# Protein composition of the adult mouse hypothalamus (1 to 308 of 7097)

Hypothalami were collected from adult wild-type mice. Some had been exposed earlier in life to a traumatic event, either a predator scent or underwater immersion, during infancy, childhood, adolescence or young adulthood, and others were unstressed controls. All animals are pooled here to describe what the tissue contains. Proteins were measured by label-free data-independent acquisition mass spectrometry.

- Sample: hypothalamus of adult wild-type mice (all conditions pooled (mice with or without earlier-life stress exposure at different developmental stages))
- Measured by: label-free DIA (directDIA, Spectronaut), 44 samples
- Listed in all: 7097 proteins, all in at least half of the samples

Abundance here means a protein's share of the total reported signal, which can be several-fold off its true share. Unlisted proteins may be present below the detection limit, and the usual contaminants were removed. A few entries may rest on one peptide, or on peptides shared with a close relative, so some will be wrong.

- Atp1a3, Sodium/potassium-transporting ATPase subunit alpha-3 [Q6PIC6]	16000 ppm
- Gapdh, Glyceraldehyde-3-phosphate dehydrogenase [P16858]	14000 ppm
- Tubb2a, Tubulin beta-2A chain [Q7TMM9]	12000 ppm
- Ckb, Creatine kinase B-type [Q04447]	11000 ppm
- Atp5f1a, ATP synthase F(1) complex subunit alpha, mitochondrial [Q03265]	8600 ppm
- Actb/Actg1, Actin, cytoplasmic 1 [P60710]	8400 ppm
- Tubb4b, Tubulin beta-4B chain [P68372]	8400 ppm
- Atp1b1, Sodium/potassium-transporting ATPase subunit beta-1 [P14094]	7900 ppm
- Mdh1, Malate dehydrogenase, cytoplasmic [P14152]	6900 ppm
- Eno2, Gamma-enolase [P17183]	6500 ppm
- Hsp90ab1, Heat shock protein HSP 90-beta [P11499]	6100 ppm
- Pkm, Pyruvate kinase PKM [P52480]	6000 ppm
- Crmp1, Dihydropyrimidinase-related protein 1 [P97427]	6000 ppm
- Mbp, Myelin basic protein [P04370]	5900 ppm
- Ywhaz, 14-3-3 protein zeta/delta [P63101]	5800 ppm
- Mdh2, Malate dehydrogenase, mitochondrial [P08249]	5800 ppm
- Hspa8, Heat shock cognate 71 kDa protein [P63017]	5500 ppm
- Dpysl2, Dihydropyrimidinase-related protein 2 [O08553]	5500 ppm
- Tubb5, Tubulin beta-5 chain [P99024]	4800 ppm
- Tubb3, Tubulin beta-3 chain [Q9ERD7]	4600 ppm
- Atp5f1b, ATP synthase F(1) complex catalytic subunit beta, mitochondrial [P56480]	4400 ppm
- Plp1, Myelin proteolipid protein [P60202]	4300 ppm
- Tuba4a, Tubulin alpha-4A chain [P68368]	4200 ppm
- Calb2, Calretinin [Q08331]	4000 ppm
- Cnp, 2',3'-cyclic-nucleotide 3'-phosphodiesterase [P16330]	3900 ppm
- Slc25a5, ADP/ATP translocase 2 [P51881]	3700 ppm
- Tubb2b, Tubulin beta-2B chain [Q9CWF2]	3600 ppm
- Stxbp1, Syntaxin-binding protein 1 [O08599]	3500 ppm
- Aco2, Aconitate hydratase, mitochondrial [Q99KI0]	3500 ppm
- Tubb4a, Tubulin beta-4A chain [Q9D6F9]	3500 ppm
- Ldhb, L-lactate dehydrogenase B chain [P16125]	3500 ppm
- Prdx5, Peroxiredoxin-5, mitochondrial [P99029]	3400 ppm
- H4c1, Histone H4 [P62806]	3300 ppm
- Atp1a2, Sodium/potassium-transporting ATPase subunit alpha-2 [Q6PIE5]	3100 ppm
- Got2, Aspartate aminotransferase, mitochondrial [P05202]	3100 ppm
- Ndufa4, Cytochrome c oxidase subunit NDUFA4 [Q62425]	3000 ppm
- Calm1/Calm2/Calm3, Calmodulin-1 [P0DP26]	3000 ppm
- Aldoa, Fructose-bisphosphate aldolase A [P05064]	2900 ppm
- Gnao1, Guanine nucleotide-binding protein G(o) subunit alpha [P18872]	2900 ppm
- Stx1b, Syntaxin-1B [P61264]	2800 ppm
- Cltc, Clathrin heavy chain 1 [Q68FD5]	2800 ppm
- Pgam1, Phosphoglycerate mutase 1 [Q9DBJ1]	2800 ppm
- Got1, Aspartate aminotransferase, cytoplasmic [P05201]	2700 ppm
- Vdac1, Non-selective voltage-gated ion channel VDAC1 [Q60932]	2700 ppm
- Slc25a3, Solute carrier family 25 member 3 [Q8VEM8]	2600 ppm
- Gdi1, Rab GDP dissociation inhibitor alpha [P50396]	2600 ppm
- Cs, Citrate synthase, mitochondrial [Q9CZU6]	2600 ppm
- Cfl1, Cofilin-1 [P18760]	2500 ppm
- Ncam1, Neural cell adhesion molecule 1 [P13595]	2500 ppm
- Lsamp, Limbic system-associated membrane protein [Q8BLK3]	2400 ppm
- Acot7, Cytosolic acyl coenzyme A thioester hydrolase [Q91V12]	2400 ppm
- Nsf, Vesicle-fusing ATPase [P46460]	2400 ppm
- Gnb2, Guanine nucleotide-binding protein G(I)/G(S)/G(T) subunit beta-2 [P62880]	2400 ppm
- Eef1a1, Elongation factor 1-alpha 1 [P10126]	2300 ppm
- Glud1, Glutamate dehydrogenase 1, mitochondrial [P26443]	2300 ppm
- Arf3/Arf1, ADP-ribosylation factor 3 [P61205]	2200 ppm
- Ywhae, 14-3-3 protein epsilon [P62259]	2200 ppm
- Slc25a4, ADP/ATP translocase 1 [P48962]	2200 ppm
- Ckmt1, Creatine kinase U-type, mitochondrial [P30275]	2200 ppm
- Ndrg2, Protein NDRG2 [Q9QYG0]	2200 ppm
- Cox4i1, Cytochrome c oxidase subunit 4 isoform 1, mitochondrial [P19783]	2100 ppm
- Thy1, Thy-1 membrane glycoprotein [P01831]	2100 ppm
- Tpi1, Triosephosphate isomerase [P17751]	2100 ppm
- Prdx6, Peroxiredoxin-6 [O08709]	2100 ppm
- Nme1, Nucleoside diphosphate kinase A [P15532]	2000 ppm
- Atp1a1, Sodium/potassium-transporting ATPase subunit alpha-1 [Q8VDN2]	2000 ppm
- Aldoc, Fructose-bisphosphate aldolase C [P05063]	2000 ppm
- Idh3a, Isocitrate dehydrogenase [NAD] subunit alpha, mitochondrial [Q9D6R2]	1900 ppm
- Pgk1, Phosphoglycerate kinase 1 [P09411]	1900 ppm
- Atp6v1b2, V-type proton ATPase subunit B, brain isoform [P62814]	1900 ppm
- H1-4, Histone H1.4 [P43274]	1900 ppm
- Gstp1, Glutathione S-transferase P 1 [P19157]	1900 ppm
- Aldoart2, Fructose-bisphosphate aldolase [A6ZI47]	1900 ppm
- Rtn1, Reticulon [Q7M6W1]	1800 ppm
- Or7c19, Olfactory receptor [Q8VGB8]	1800 ppm
- Pcsk1n, ProSAAS [Q9QXV0]	1800 ppm
- Fkbp1a, Peptidyl-prolyl cis-trans isomerase FKBP1A [P26883]	1800 ppm
- Tuba1a, Tubulin alpha-1A chain [P68369]	1800 ppm
- Map2, Microtubule-associated protein 2 [P20357]	1800 ppm
- Ppp3cb, Serine/threonine-protein phosphatase 2B catalytic subunit beta isoform [P48453]	1800 ppm
- Kxd1, KxDL motif-containing protein 1 [E9Q4P0]	1700 ppm
- Dnm1, Dynamin-1 [P39053]	1700 ppm
- Hsp90aa1, Heat shock protein HSP 90-alpha [P07901]	1700 ppm
- Cycs, Cytochrome c, somatic [P62897]	1700 ppm
- Tagln3, Transgelin-3 [Q9R1Q8]	1700 ppm
- Slc25a12, Electrogenic aspartate/glutamate antiporter SLC25A12, mitochondrial [Q8BH59]	1700 ppm
- Pebp1, Phosphatidylethanolamine-binding protein 1 [P70296]	1700 ppm
- Gpm6a, Neuronal membrane glycoprotein M6-a [P35802]	1700 ppm
- Vat1, Synaptic vesicle membrane protein VAT-1 homolog [Q62465]	1700 ppm
- Gfap, Glial fibrillary acidic protein [P03995]	1700 ppm
- Map6, Microtubule-associated protein 6 [Q7TSJ2]	1600 ppm
- Hspd1, 60 kDa heat shock protein, mitochondrial [P63038]	1600 ppm
- Atp5po, ATP synthase peripheral stalk subunit OSCP, mitochondrial [Q9DB20]	1600 ppm
- Snap25, Synaptosomal-associated protein 25 [P60879]	1600 ppm
- Rplp1, Large ribosomal subunit protein P1 [P47955]	1500 ppm
- Sptan1, Spectrin alpha chain, non-erythrocytic 1 [P16546]	1500 ppm
- Anxa5, Annexin A5 [P48036]	1500 ppm
- Pygb, Glycogen phosphorylase, brain form [Q8CI94]	1500 ppm
- Vamp3, Vesicle-associated membrane protein 3 [P63024]	1500 ppm
- Syngr1, Synaptogyrin-1 [O55100]	1500 ppm
- Vsnl1, Visinin-like protein 1 [P62761]	1500 ppm
- C2cd2, C2 domain-containing protein 2 [E9Q3C1]	1500 ppm
- Ogt, UDP-N-acetylglucosamine--peptide N-acetylglucosaminyltransferase 110 kDa subunit [Q8CGY8]	1500 ppm
- Pfn1, Profilin-1 [P62962]	1500 ppm
- Mtco1, Cytochrome c oxidase subunit 1 [P00397]	1500 ppm
- Syt1, Synaptotagmin-1 [P46096]	1400 ppm
- Tpm1, Tropomyosin alpha-1 chain [P58771]	1400 ppm
- Slc6a11, Sodium- and chloride-dependent GABA transporter 3 [P31650]	1400 ppm
- Gpi, Glucose-6-phosphate isomerase [P06745]	1400 ppm
- Bin1, Myc box-dependent-interacting protein 1 [O08539]	1400 ppm
- Syn1, Synapsin-1 [O88935]	1400 ppm
- Tppp, Tubulin polymerization-promoting protein [Q7TQD2]	1400 ppm
- Aldh5a1, Succinate-semialdehyde dehydrogenase, mitochondrial [Q8BWF0]	1400 ppm
- Arhgdia, Rho GDP-dissociation inhibitor 1 [Q99PT1]	1400 ppm
- Hnrnpa2b1, Heterogeneous nuclear ribonucleoproteins A2/B1 [O88569]	1400 ppm
- Scamp5, Secretory carrier-associated membrane protein 5 [Q9JKD3]	1400 ppm
- Sod2, Superoxide dismutase [Mn], mitochondrial [P09671]	1300 ppm
- Ap2b1, AP-2 complex subunit beta [Q9DBG3]	1300 ppm
- Prdx3, Thioredoxin-dependent peroxide reductase, mitochondrial [P20108]	1300 ppm
- Stmn1, Stathmin [P54227]	1300 ppm
- Septin7, Septin [E9Q1G8]	1300 ppm
- Hspa9, Stress-70 protein, mitochondrial [P38647]	1300 ppm
- Sh3gl2, Endophilin-A1 [Q62420]	1300 ppm
- Cyc1, Cytochrome c1, heme protein, mitochondrial [Q9D0M3]	1300 ppm
- Dnm3, Dynamin-3 [Q8BZ98]	1300 ppm
- Slc1a2, Excitatory amino acid transporter 2 [P43006]	1300 ppm
- Slc25a11, Mitochondrial 2-oxoglutarate/malate carrier protein [Q9CR62]	1300 ppm
- Slc3a2, Amino acid transporter heavy chain SLC3A2 [P10852]	1300 ppm
- Ndufa13, NADH dehydrogenase [ubiquinone] 1 alpha subcomplex subunit 13 [Q9ERS2]	1300 ppm
- Hk1, Hexokinase-1 [P17710]	1300 ppm
- Ywhab, 14-3-3 protein beta/alpha [Q9CQV8]	1300 ppm
- H2bc7/H2bc14/H2bc3/…, Histone H2B type 1-F/J/L [P10853]	1300 ppm
- Gstm1, Glutathione S-transferase Mu 1 [P10649]	1300 ppm
- Uqcrc2, Cytochrome b-c1 complex subunit 2, mitochondrial [Q9DB77]	1200 ppm
- Pacsin1, Protein kinase C and casein kinase substrate in neurons protein 1 [Q61644]	1200 ppm
- Ap2m1, AP-2 complex subunit mu [P84091]	1200 ppm
- Ppp2r1a, Serine/threonine-protein phosphatase 2A 65 kDa regulatory subunit A alpha isoform [Q76MZ3]	1200 ppm
- Cntn1, Contactin-1 [P12960]	1200 ppm
- Tubb6, Tubulin beta-6 chain [Q922F4]	1200 ppm
- Gnai2, Guanine nucleotide-binding protein G(i) subunit alpha-2 [P08752]	1200 ppm
- Stip1, Stress-induced-phosphoprotein 1 [Q60864]	1200 ppm
- Ndufa11, NADH dehydrogenase [ubiquinone] 1 alpha subcomplex subunit 11 [Q9D8B4]	1200 ppm
- Cplx1, Complexin-1 [P63040]	1200 ppm
- Zfp345, Zinc finger protein 345 [A2AQA1]	1200 ppm
- Hnrnpk, Heterogeneous nuclear ribonucleoprotein K [P61979]	1200 ppm
- Ap2a1, AP-2 complex subunit alpha-1 [P17426]	1200 ppm
- Tufm, Elongation factor Tu, mitochondrial [Q8BFR5]	1100 ppm
- Canx, Calnexin [P35564]	1100 ppm
- Dstn, Destrin [Q9R0P5]	1100 ppm
- Atp5pd, ATP synthase peripheral stalk subunit d, mitochondrial [Q9DCX2]	1100 ppm
- Napb, Beta-soluble NSF attachment protein [P28663]	1100 ppm
- Acat1, Acetyl-CoA acetyltransferase, mitochondrial [Q8QZT1]	1100 ppm
- Map1b, Microtubule-associated protein 1B [P14873]	1100 ppm
- Atp6v0d1, V-type proton ATPase subunit d 1 [P51863]	1100 ppm
- Rtn4, Reticulon-4 [Q99P72]	1100 ppm
- Gnaq, Guanine nucleotide-binding protein G(q) subunit alpha [P21279]	1100 ppm
- Pfn2, Profilin-2 [Q9JJV2]	1100 ppm
- Dpysl3, Dihydropyrimidinase-related protein 3 [Q62188]	1100 ppm
- Tnr, Tenascin-R [Q8BYI9]	1100 ppm
- Eno1, Alpha-enolase [P17182]	1100 ppm
- Uba1, Ubiquitin-like modifier-activating enzyme 1 [Q02053]	1100 ppm
- Cox6c, Cytochrome c oxidase subunit 6C [Q9CPQ1]	1100 ppm
- Abat, 4-aminobutyrate aminotransferase, mitochondrial [P61922]	1100 ppm
- Hspa5, Endoplasmic reticulum chaperone BiP [P20029]	1100 ppm
- Cct3, T-complex protein 1 subunit gamma [P80318]	1100 ppm
- Vat1l, Synaptic vesicle membrane protein VAT-1 homolog-like [Q80TB8]	1000 ppm
- Ran, GTP-binding nuclear protein Ran [P62827]	1000 ppm
- Tpm3, Tropomyosin alpha-3 chain [P21107]	1000 ppm
- Phb2, Prohibitin-2 [O35129]	1000 ppm
- Ndufs2, NADH dehydrogenase [ubiquinone] iron-sulfur protein 2, mitochondrial [Q91WD5]	1000 ppm
- Gdi2, Rab GDP dissociation inhibitor beta [Q61598]	1000 ppm
- Mog, Myelin-oligodendrocyte glycoprotein [Q61885]	1000 ppm
- Pdha1, Pyruvate dehydrogenase E1 component subunit alpha, somatic form, mitochondrial [P35486]	1000 ppm
- Sptbn1, Spectrin beta chain, non-erythrocytic 1 [Q62261]	1000 ppm
- Cand1, Cullin-associated NEDD8-dissociated protein 1 [Q6ZQ38]	1000 ppm
- Hint1, Adenosine 5'-monophosphoramidase HINT1 [P70349]	1000 ppm
- Usp5, Ubiquitin carboxyl-terminal hydrolase 5 [P56399]	1000 ppm
- Sfxn3, Sideroflexin-3 [Q91V61]	1000 ppm
- Ldha, L-lactate dehydrogenase A chain [P06151]	1000 ppm
- Eef1a2, Elongation factor 1-alpha 2 [P62631]	990 ppm
- Synj1, Synaptojanin-1 [Q8CHC4]	990 ppm
- Ak1, Adenylate kinase isoenzyme 1 [Q9R0Y5]	990 ppm
- Scg2, Secretogranin-2 [Q03517]	990 ppm
- Dpp6, A-type potassium channel modulatory protein DPP6 [Q5U4C2]	990 ppm
- Syn2, Synapsin-2 [Q64332]	990 ppm
- Ndufa9, NADH dehydrogenase [ubiquinone] 1 alpha subcomplex subunit 9, mitochondrial [Q9DC69]	980 ppm
- Hspe1, 10 kDa heat shock protein, mitochondrial [Q64433]	970 ppm
- Cox5b, Cytochrome c oxidase subunit 5B, mitochondrial [P19536]	960 ppm
- Ddah1, N(G),N(G)-dimethylarginine dimethylaminohydrolase 1 [Q9CWS0]	960 ppm
- Eef1g, Elongation factor 1-gamma [Q9D8N0]	960 ppm
- Ndufa10, NADH dehydrogenase [ubiquinone] 1 alpha subcomplex subunit 10, mitochondrial [Q99LC3]	960 ppm
- Pfkm, ATP-dependent 6-phosphofructokinase, muscle type [P47857]	960 ppm
- Hnrnpa3, Heterogeneous nuclear ribonucleoprotein A3 [Q8BG05]	950 ppm
- Ppp3r1, Calcineurin subunit B type 1 [Q63810]	950 ppm
- Ina, Alpha-internexin [P46660]	950 ppm
- Gda, Guanine deaminase [Q9R111]	950 ppm
- Atp6v1h, V-type proton ATPase subunit H [Q8BVE3]	950 ppm
- Pdhb, Pyruvate dehydrogenase E1 component subunit beta, mitochondrial [Q9D051]	950 ppm
- Atp2b1, Plasma membrane calcium-transporting ATPase 1 [G5E829]	940 ppm
- Skp1, S-phase kinase-associated protein 1 [Q9WTX5]	940 ppm
- Cdc42, Cell division control protein 42 homolog [P60766]	940 ppm
- Atp6v1a, V-type proton ATPase catalytic subunit A [P50516]	930 ppm
- Tkt, Transketolase [P40142]	930 ppm
- Atp6v0a1, V-type proton ATPase 116 kDa subunit a 1 [Q9Z1G4]	920 ppm
- Pdxp, Chronophin [P60487]	910 ppm
- Ca2, Carbonic anhydrase 2 [P00920]	910 ppm
- Aldh2, Aldehyde dehydrogenase, mitochondrial [P47738]	910 ppm
- Gad2, Glutamate decarboxylase 2 [P48320]	910 ppm
- Pcp4, Calmodulin regulator protein PCP4 [P63054]	900 ppm
- Hspa4, Heat shock 70 kDa protein 4 [Q3U2G2]	900 ppm
- Fh, Fumarate hydratase, mitochondrial [P97807]	890 ppm
- Ndufb7, NADH dehydrogenase [ubiquinone] 1 beta subcomplex subunit 7 [Q9CR61]	890 ppm
- Nefl, Neurofilament light polypeptide [P08551]	890 ppm
- Add1, Alpha-adducin [Q9QYC0]	880 ppm
- Epb41l3, Band 4.1-like protein 3 [Q9WV92]	880 ppm
- Nefm, Neurofilament medium polypeptide [P08553]	870 ppm
- Ndufs3, NADH dehydrogenase [ubiquinone] iron-sulfur protein 3, mitochondrial [Q9DCT2]	870 ppm
- Ndufs1, NADH-ubiquinone oxidoreductase 75 kDa subunit, mitochondrial [Q91VD9]	870 ppm
- Rab5a, Ras-related protein Rab-5A [Q9CQD1]	870 ppm
- Ywhaq, 14-3-3 protein theta [P68254]	870 ppm
- Camk2b, Calcium/calmodulin-dependent protein kinase type II subunit beta [P28652]	860 ppm
- Pgm1, Phosphoglucomutase-1 [Q9D0F9]	860 ppm
- Vdac2, Non-selective voltage-gated ion channel VDAC2 [G3UX26]	860 ppm
- Vcp, Transitional endoplasmic reticulum ATPase [Q01853]	860 ppm
- Pea15, Astrocytic phosphoprotein PEA-15 [Q62048]	860 ppm
- Hpca, Neuron-specific calcium-binding protein hippocalcin [P84075]	860 ppm
- Gnaz, Guanine nucleotide-binding protein G(z) subunit alpha [O70443]	850 ppm
- Igsf8, Immunoglobulin superfamily member 8 [G3UYZ1]	850 ppm
- Calr, Calreticulin [P14211]	850 ppm
- Ywhah, 14-3-3 protein eta [P68510]	840 ppm
- Pdia3, Protein disulfide-isomerase A3 [P27773]	840 ppm
- Cct4, T-complex protein 1 subunit delta [P80315]	830 ppm
- Slc1a3, Excitatory amino acid transporter 1 [P56564]	820 ppm
- Ptprz1, Receptor-type tyrosine-protein phosphatase zeta [B9EKR1]	820 ppm
- Eef2, Elongation factor 2 [P58252]	820 ppm
- Ank2, Ankyrin-2 [Q8C8R3]	810 ppm
- H1-2, Histone H1.2 [P15864]	810 ppm
- Mapk1, Mitogen-activated protein kinase 1 [P63085]	800 ppm
- Dpysl5, Dihydropyrimidinase-related protein 5 [Q9EQF6]	800 ppm
- Rab7a, Ras-related protein Rab-7a [P51150]	800 ppm
- Uqcrb, Cytochrome b-c1 complex subunit 7 [Q9D855]	800 ppm
- Dynll1, Dynein light chain 1, cytoplasmic [P63168]	790 ppm
- Wdr1, WD repeat-containing protein 1 [O88342]	790 ppm
- Map1a, Microtubule-associated protein 1A [Q9QYR6]	790 ppm
- Ap2s1, AP-2 complex subunit sigma [P62743]	790 ppm
- Septin11, Septin-11 [Q8C1B7]	790 ppm
- Ppp2cb, Serine/threonine-protein phosphatase 2A catalytic subunit beta isoform [P62715]	780 ppm
- Rab3a, Ras-related protein Rab-3A [P63011]	780 ppm
- Dync1h1, Cytoplasmic dynein 1 heavy chain 1 [Q9JHU4]	780 ppm
- Fscn1, Fascin [Q61553]	770 ppm
- Bcan, Brevican core protein [Q61361]	770 ppm
- Cdh13, Cadherin-13 [Q9WTR5]	770 ppm
- Vapa, Vesicle-associated membrane protein-associated protein A [Q9WV55]	770 ppm
- Amph, Amphiphysin [Q7TQF7]	770 ppm
- Rab1a, Ras-related protein Rab-1A [P62821]	760 ppm
- Uchl1, Ubiquitin carboxyl-terminal hydrolase isozyme L1 [Q9R0P9]	760 ppm
- Rps3, Small ribosomal subunit protein uS3 [P62908]	750 ppm
- Cct8, T-complex protein 1 subunit theta [P42932]	750 ppm
- Tmem65, Transmembrane protein 65 [Q4VAE3]	750 ppm
- Otub1, Ubiquitin thioesterase OTUB1 [Q7TQI3]	750 ppm
- Tcp1, T-complex protein 1 subunit alpha [P11983]	740 ppm
- Fxyd6, FXYD domain-containing ion transport regulator 6 [Q9D164]	740 ppm
- Opcml, Opioid binding protein/cell adhesion molecule-like [G5E8G3]	740 ppm
- Rpl36, Large ribosomal subunit protein eL36 [P47964]	740 ppm
- Palm, Paralemmin-1 [Q9Z0P4]	740 ppm
- Mapt, Microtubule-associated protein [A2A5Y6]	740 ppm
- Prdx2, Peroxiredoxin-2 [Q61171]	730 ppm
- Vim, Vimentin [P20152]	730 ppm
- Hspa12a, Heat shock 70 kDa protein 12A [Q8K0U4]	730 ppm
- Hspa4l, Heat shock 70 kDa protein 4L [P48722]	730 ppm
- Nfasc, Neurofascin [A0A087WPX3]	730 ppm
- Vdac3, Non-selective voltage-gated ion channel VDAC3 [Q60931]	730 ppm
- Qdpr, Dihydropteridine reductase [Q8BVI4]	720 ppm
- Sv2a, Synaptic vesicle glycoprotein 2A [Q9JIS5]	710 ppm
- Phgdh, D-3-phosphoglycerate dehydrogenase [Q61753]	710 ppm
- Rpl7a, Large ribosomal subunit protein eL8 [P12970]	710 ppm
- Pgrmc1, Membrane-associated progesterone receptor component 1 [O55022]	700 ppm
- Pafah1b1, Platelet-activating factor acetylhydrolase IB subunit beta [P63005]	700 ppm
- Arl8b, ADP-ribosylation factor-like protein 8B [Q9CQW2]	700 ppm
- Rpl18, Large ribosomal subunit protein eL18 [P35980]	690 ppm
- Tubal3, Tubulin alpha chain-like 3 [Q3UX10]	690 ppm
- Slc25a22, Mitochondrial glutamate carrier 1 [Q9D6M3]	680 ppm
- Rac1, Ras-related C3 botulinum toxin substrate 1 [P63001]	680 ppm
- Cend1, Cell cycle exit and neuronal differentiation protein 1 [Q9JKC6]	680 ppm
- St13, Hsc70-interacting protein [Q99L47]	670 ppm
- Hsp90b1, Endoplasmin [P08113]	660 ppm
- Gng4, Guanine nucleotide-binding protein G(I)/G(S)/G(O) subunit gamma-4 [P50153]	660 ppm
- Etfa, Electron transfer flavoprotein subunit alpha, mitochondrial [Q99LC5]	660 ppm
- Sirpa, Tyrosine-protein phosphatase non-receptor type substrate 1 [P97797]	660 ppm
- Sumo2/Sumo3, Small ubiquitin-related modifier 2 [P61957]	660 ppm
- Prkacb, cAMP-dependent protein kinase catalytic subunit beta [P68181]	660 ppm
- Npepps, Puromycin-sensitive aminopeptidase [Q11011]	660 ppm
- Mtpn, Myotrophin [P62774]	660 ppm
- Slc4a4, Electrogenic sodium bicarbonate cotransporter 1 [O88343]	650 ppm
- Hbb-b1, Hemoglobin subunit beta-1 [P02088]	650 ppm
- Glul, Glutamine synthetase [P15105]	650 ppm
- Cct7, T-complex protein 1 subunit eta [P80313]	650 ppm
- Rpl4, Large ribosomal subunit protein uL4 [Q9D8E6]	650 ppm
- Rps25, Small ribosomal subunit protein eS25 [P62852]	650 ppm
- Acly, ATP-citrate synthase [Q3V117]	640 ppm
- Dnm1l, Dynamin-1-like protein [Q8K1M6]	640 ppm
- Ptpa, Serine/threonine-protein phosphatase 2A activator [P58389]	640 ppm
- Ppia, Peptidyl-prolyl cis-trans isomerase A [P17742]	640 ppm
- Atp2a2, Sarcoplasmic/endoplasmic reticulum calcium ATPase 2 [O55143]	630 ppm
- Vamp1, Vesicle-associated membrane protein 1 [Q62442]	630 ppm
- Prxl2a, Peroxiredoxin-like 2A [Q9CYH2]	620 ppm
- Map2k1, Dual specificity mitogen-activated protein kinase kinase 1 [P31938]	620 ppm
- Tmem35a, Novel acetylcholine receptor chaperone [Q9D328]	620 ppm

The top of the list is typical of neural tissue: the neuronal sodium/potassium pump subunit Atp1a3, glycolytic enzymes such as Gapdh and gamma-enolase, several tubulins, and creatine kinase B. Myelin proteins (Mbp, Plp1, Cnp) reflect the white matter tracts running through the region, and the calcium-binding protein calretinin ranks unusually high. Values are each protein's share of the total measured intensity, not absolute amounts.